# Streptomyces coelicolor SCO3244 – Secreted protein

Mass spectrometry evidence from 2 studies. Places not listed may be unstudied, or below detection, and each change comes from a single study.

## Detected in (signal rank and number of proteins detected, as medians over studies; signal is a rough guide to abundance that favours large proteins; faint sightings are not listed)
* cultured cells: no. 1400 of 2000 (1 study)

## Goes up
* strain 2H1I vs wild type [Streptomyces coelicolor colonies grown on SFM agar]: 11-fold (n=3)
* strain 8H1B vs wild type [Streptomyces coelicolor colonies grown on SFM agar]: 2.7-fold (n=3)
* strain 9H1A vs wild type [Streptomyces coelicolor colonies grown on SFM agar]: 4.6-fold (n=3)
* strain 9H1B vs wild type [Streptomyces coelicolor colonies grown on SFM agar]: 2.1-fold (n=3)

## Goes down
* atrA overexpression vs empty vector, both in scbA deletion strain, 27 h [Streptomyces coelicolor A3(2) scbA deletion strains grown on solid 79NG medium]: 1.6-fold (n=3)